# Mus musculus Tomm34 – Mitochondrial import receptor subunit TOM34 [Q9CYG7] (entries 1 to 195 of 391)

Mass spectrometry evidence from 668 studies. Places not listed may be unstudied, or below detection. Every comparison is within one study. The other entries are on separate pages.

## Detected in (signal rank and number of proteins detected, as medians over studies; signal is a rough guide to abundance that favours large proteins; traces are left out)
* primary neurons — no. 200 of 9200 (1 study)
* late 2-cell embryo — no. 170 of 5200 (2 studies, 160 to 180)
* late 1-cell embryo — no. 180 of 5200 (2 studies, 170 to 190)
* oocytes and preimplantation embryos — no. 130 of 2600 (1 study)
* γδT17 cells — no. 230 of 6100 (1 study)
* MII oocytes — no. 180 of 3800 (4 studies, 160 to 230)
* round spermatids — no. 240 of 6100 (2 studies, 210 to 280)
* germinal vesicle oocytes — no. 210 of 3800 (2 studies, 150 to 260)
* metaphase II oocytes — no. 140 of 1600 (1 study)
* full-grown oocytes — no. 190 of 3200 (2 studies, 160 to 230)
* mini-oocytes — no. 270 of 6000 (1 study)
* 2-cell embryo — no. 150 of 1800 (2 studies, 140 to 170)
* 1-cell embryo — no. 170 of 2000 (2 studies, 140 to 190)
* 8-cell embryo — no. 170 of 1900 (4 studies, 160 to 210)
* spermatocytes — no. 330 of 7000 (1 study)
* testis — no. 290 of 5200 (9 studies, middle half 230 to 380)
* 4-cell embryo — no. 180 of 1700 (4 studies, 140 to 200)
* spermatogonia — no. 360 of 5900 (2 studies, 320 to 400)
* morula — no. 240 of 2400 (4 studies, 180 to 310)
* pancreatic cancer organoids — no. 350 of 5100 (1 study)
* MIN6 cells — no. 580 of 8300 (1 study)
* Th2 cells — no. 580 of 7200 (2 studies, 550 to 620)
* BMA3.1A7 cells — no. 520 of 5500 (1 study)
* BV-2 cells — no. 580 of 6000 (5 studies, 410 to 1200)
* activated B cells — no. 660 of 7800 (2 studies, 530 to 790)
* dorsal root ganglion — no. 670 of 7900 (3 studies, 580 to 950)
* hippocampal CA pyramidal cell layer — no. 480 of 3800 (1 study)
* Hepa 1-6 cells — no. 660 of 6100 (2 studies, 500 to 820)
* immortalized macrophages — no. 500 of 3400 (2 studies, 480 to 520)
* spleen B cells — no. 670 of 5900 (2 studies, 610 to 730)
* hepatoma cells — no. 820 of 8600 (1 study)
* activated CD4+ T cells — no. 620 of 4600 (2 studies, 400 to 830)
* CD8+ T cells — no. 760 of 6500 (15 studies, middle half 700 to 1200)
* embryo — no. 700 of 5400 (2 studies, 320 to 1100)
* gastruloids — no. 680 of 5000 (1 study)
* blood progenitor cells — no. 880 of 8300 (1 study)
* pluripotent stem cells — no. 810 of 7000 (1 study)
* oocytes — no. 440 of 2000 (7 studies, 53 to 720)
* Pfa1 cells — no. 620 of 4100 (1 study)
* CD4+ T cells — no. 760 of 6100 (9 studies, middle half 700 to 930)
* activated splenocytes — no. 700 of 5000 (1 study)
* bone marrow pro/pre-B cells — no. 650 of 4200 (1 study)
* CGR8 cells — no. 780 of 6000 (1 study)
* immortalized bone marrow-derived macrophages — no. 680 of 4400 (5 studies, 630 to 2500)
* naive CD4+ T cells — no. 610 of 3500 (4 studies, 140 to 800)
* blastocyst — no. 670 of 4200 (5 studies, 460 to 1800)
* mast cells — no. 840 of 6600 (1 study)
* marginal zone B cells — no. 730 of 4900 (1 study)
* splenic marginal zone B cells — no. 730 of 4900 (1 study)
* naive CD8+ T cells — no. 730 of 4700 (2 studies, 640 to 820)
* Neuro-2a cells — no. 810 of 5200 (4 studies, 370 to 1100)
* cultured microglia — no. 950 of 7000 (1 study)
* lung fibroblasts — no. 960 of 7100 (1 study)
* cytotoxic T cells — no. 930 of 6600 (5 studies, 800 to 1100)
* B cells — no. 890 of 6000 (3 studies, 740 to 1400)
* MutuDC cells — no. 930 of 6400 (1 study)
* induced regulatory T cells — no. 730 of 3800 (1 study)
* IMG microglial cells — no. 1100 of 7700 (2 studies, 1000 to 1100)
* Th17 cells — no. 860 of 4600 (2 studies, 820 to 900)
* Hoxb8-derived neutrophils — no. 800 of 3900 (1 study)
* embryonic stem cells — no. 900 of 4900 (26 studies, middle half 710 to 1200)
* RIL-175 cells — no. 560 of 1900 (1 study)
* natural killer cells — no. 870 of 4600 (2 studies, 570 to 1200)
* Pfa1 embryonic fibroblasts — no. 570 of 1900 (1 study)
* Hoxb8 progenitor cells — no. 900 of 4800 (1 study)
* peritoneal macrophages — no. 1100 of 6800 (1 study)
* spleen — no. 1100 of 6600 (11 studies, middle half 860 to 1500)
* lung adenocarcinoma cells — no. 1100 of 5500 (1 study)
* bEnd.3 cells — no. 1000 of 5300 (2 studies)
* retinal progenitor cells — no. 980 of 4700 (1 study)
* kidney abscess (Mus musculus with Staphylococcus aureus) — no. 650 of 2100 (1 study)
* peritoneal exudate cells — no. 980 of 4700 (1 study)
* Hoxb8-derived macrophages — no. 1000 of 5100 (2 studies, 880 to 1200)
* cardiac outflow tract — no. 1100 of 6200 (1 study)
* thymus — no. 1300 of 7800 (3 studies, 1100 to 1600)
* fetal liver HSPCs — no. 880 of 3800 (1 study)
* LM3 cells — no. 1100 of 5800 (1 study)
* B16 cells — no. 1100 of 5600 (1 study)
* alveolar macrophages — no. 930 of 4000 (1 study)
* preosteoclasts — no. 1100 of 5600 (1 study)
* CLU177 cells — no. 960 of 4100 (1 study)
* preCFU-E bone marrow progenitors — no. 1000 of 4400 (1 study)
* MPC3 cells — no. 760 of 2500 (1 study)
* frontal cortex — no. 1100 of 5400 (2 studies, 910 to 1300)
* MH22a cells — no. 1200 of 6300 (1 study)
* fibroblasts — no. 1200 of 6400 (2 studies, 1000 to 1400)
* cultured hippocampal neurons — no. 1000 of 4400 (1 study)
* splenic red pulp macrophages — no. 1200 of 6400 (1 study)
* bone marrow monocytes — no. 990 of 4100 (1 study)
* T cells — no. 1100 of 5100 (4 studies, 580 to 1200)
* sciatic nerve — no. 1200 of 5500 (6 studies, 860 to 1600)
* cortex — no. 1200 of 5400 (2 studies, 530 to 1800)
* macrophages — no. 1200 of 5500 (2 studies, 860 to 1500)
* LLC cells — no. 1200 of 5500 (1 study)
* femur — no. 1300 of 6200 (1 study)
* bone marrow inflammatory monocytes — no. 1300 of 6700 (1 study)
* ML-1 cells — no. 1400 of 7000 (1 study)
* preMegE bone marrow progenitors — no. 1100 of 4200 (1 study)
* intestine — no. 1400 of 7600 (3 studies, 1300 to 2400)
* small cell lung cancer cells — no. 1300 of 5700 (1 study)
* peripheral nerve — no. 910 of 2900 (1 study)
* lung tumor — no. 1200 of 5000 (2 studies, 1100 to 1300)
* kidney medullary cells — no. 1100 of 4200 (1 study)
* prefrontal cortex — no. 1300 of 5600 (4 studies, 1100 to 2300)
* hematopoietic progenitor cells — no. 1400 of 6600 (1 study)
* forearm bone — no. 1400 of 6400 (1 study)
* muscle satellite cells — no. 910 of 2700 (1 study)
* neuroblastoma tumor — no. 1600 of 8200 (2 studies, 1000 to 2200)
* cortical neurons (Mus musculus with West Nile virus) — no. 1200 of 4800 (1 study)
* iKras PDAC cells — no. 1300 of 5100 (1 study)
* tenocytes — no. 1400 of 6200 (1 study)
* paw skin — no. 1500 of 6900 (2 studies, 1000 to 2000)
* J774A.1 cells — no. 1400 of 5900 (1 study)
* midbrain — no. 1300 of 5100 (1 study)
* spleen T cells — no. 1100 of 3300 (1 study)
* embryonic fibroblasts — no. 1300 of 5000 (25 studies, middle half 1000 to 1800)
* C2C12 cells — no. 1500 of 6100 (2 studies, 930 to 2000)
* E0771 cells — no. 1500 of 6000 (1 study)
* skin fibroblasts — no. 1400 of 5400 (1 study)
* blood myeloid cells — no. 1500 of 6000 (1 study)
* AML cells — no. 1400 of 5600 (1 study)
* posterior presomitic mesoderm — no. 1600 of 7400 (1 study)
* microglia — no. 1500 of 6000 (9 studies, middle half 1300 to 1900)
* gonadal white adipocytes — no. 1700 of 7600 (1 study)
* somites — no. 1700 of 7500 (1 study)
* KPK cells — no. 1200 of 3700 (1 study)
* pelvis — no. 1500 of 6100 (1 study)
* mammary tumor cells — no. 1000 of 2800 (2 studies, 800 to 1200)
* pancreatic islets — no. 1500 of 5900 (5 studies, 1200 to 1600)
* GT1-7 cells — no. 1200 of 3700 (1 study)
* hematopoietic stem cells — no. 1400 of 4900 (2 studies, 780 to 2000)
* RAW264.7 cells — no. 1400 of 4900 (5 studies, 910 to 1500)
* embryo head — no. 1700 of 7400 (1 study)
* intestinal organoids — no. 1400 of 5300 (2 studies, 1300 to 1600)
* dentate gyrus granule cell layer — no. 1200 of 3700 (1 study)
* neural progenitor cells — no. 1300 of 4600 (2 studies, 1100 to 1600)
* spinal cord macrophages — no. 1800 of 8400 (1 study)
* anterior presomitic mesoderm — no. 1700 of 7500 (1 study)
* leukemia stem cells — no. 1600 of 6100 (2 studies, 1100 to 2000)
* MEF cells — no. 1500 of 5100 (1 study)
* hippocampal neurons — no. 1700 of 7300 (2 studies, 1500 to 2000)
* spinal cord — no. 1200 of 3400 (4 studies, 890 to 2300)
* mIMCD-3 cells — no. 1500 of 5100 (2 studies, 1300 to 1600)
* muscle — no. 1200 of 3500 (1 study)
* splenic CD4+ T cells — no. 850 of 1700 (1 study)
* glomeruli — no. 2000 of 9700 (1 study)
* T-cell blasts — no. 1300 of 4100 (1 study)
* bone marrow-derived macrophages — no. 1400 of 4300 (12 studies, middle half 1100 to 1500)
* head — no. 1600 of 5800 (1 study)
* pancreatic epithelial cells — no. 1500 of 5400 (1 study)
* AML12 cells — no. 1300 of 4100 (3 studies, 1200 to 2000)
* lineage-negative bone marrow cells — no. 1300 of 4000 (1 study)
* dentate gyrus — no. 1300 of 3800 (2 studies, 1200 to 1400)
* Ba/F3 cells — no. 1500 of 4900 (3 studies, 1400 to 2700)
* circle of Willis — no. 1400 of 4000 (1 study)
* lymph node T cells — no. 1800 of 7000 (1 study)
* thalamus — no. 2000 of 8800 (1 study)
* LSK hematopoietic stem and progenitor cells — no. 850 of 1500 (1 study)
* RAW264.7 cells (Mus musculus with Streptococcus suis) — no. 1200 of 2800 (1 study)
* pericytes — no. 1600 of 5000 (1 study)
* cornea — no. 740 of 1100 (1 study)
* inhibitory forebrain neurons — no. 1400 of 3800 (1 study)
* cortical neurons — no. 1700 of 5500 (7 studies, 1000 to 2500)
* calvarial osteoblasts — no. 1600 of 4800 (1 study)
* lens — no. 1300 of 3100 (2 studies, 1100 to 1400)
* hypothalamus — no. 1800 of 6200 (6 studies, 770 to 2000)
* muscle stem cells — no. 1800 of 5900 (2 studies, 1000 to 2500)
* NIH-3T3 cells — no. 1600 of 4900 (7 studies, 830 to 2500)
* peritoneal mast cells — no. 1600 of 4700 (1 study)
* calvaria — no. 1600 of 4600 (1 study)
* activated T cells — no. 1100 of 2300 (1 study)
* cancer-associated fibroblasts — no. 1700 of 5500 (1 study)
* pre-B cells — no. 1300 of 3000 (2 studies, 900 to 1700)
* diaphragm — no. 1800 of 6100 (1 study)
* Y1 cells — no. 1400 of 3400 (1 study)
* hippocampus — no. 1600 of 4400 (38 studies, middle half 1300 to 1900)
* aorta — no. 1600 of 4400 (3 studies, 1400 to 2400)
* ovary — no. 2000 of 6900 (2 studies, 1900 to 2100)
* kidney cortex — no. 1000 of 1800 (1 study)
* embryonic cerebral cortex — no. 1900 of 6200 (2 studies, 1300 to 2500)
* striatum — no. 1800 of 5700 (7 studies, 1300 to 2500)
* neural stem cells — no. 1500 of 3600 (4 studies, 920 to 1600)
* corpus callosum — no. 1800 of 5100 (2 studies, 1700 to 1800)
* cerebral cortex — no. 1800 of 5600 (12 studies, middle half 1500 to 2200)
* bone marrow-derived dendritic cells — no. 1300 of 2900 (2 studies, 1200 to 1400)
* skeletal muscle — no. 1500 of 3700 (11 studies, middle half 1400 to 1900)
* cortical cultures — no. 1600 of 4200 (1 study)
* thoracic aorta — no. 2200 of 7900 (1 study)
* muscle-tendon junction — no. 1500 of 3400 (1 study)
* astrocytes — no. 2100 of 6800 (2 studies, 1400 to 2700)
* visceral adipose tissue — no. 2000 of 6300 (2 studies, 1700 to 2300)
* B16-F10 cells — no. 2200 of 7400 (1 study)
* spinal cord stem cell cultures — no. 1800 of 4900 (1 study)
* neocortex — no. 1800 of 5100 (1 study)
* synovial fluid cells — no. 1400 of 3100 (1 study)